## PF3D7_1427800, Exosome complex component RRP41 in Plasmodium falciparum [Q8ILI7]

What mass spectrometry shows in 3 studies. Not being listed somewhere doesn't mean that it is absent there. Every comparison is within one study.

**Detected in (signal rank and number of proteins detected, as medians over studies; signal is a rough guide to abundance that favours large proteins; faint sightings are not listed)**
cultured cells (Plasmodium falciparum with Homo sapiens)	#1100 of 2500 (1 study)
cultured cells	#2000 of 4100 (1 study)
asexual blood stage (Plasmodium falciparum with Homo sapiens)	#2500 of 5900 (1 study)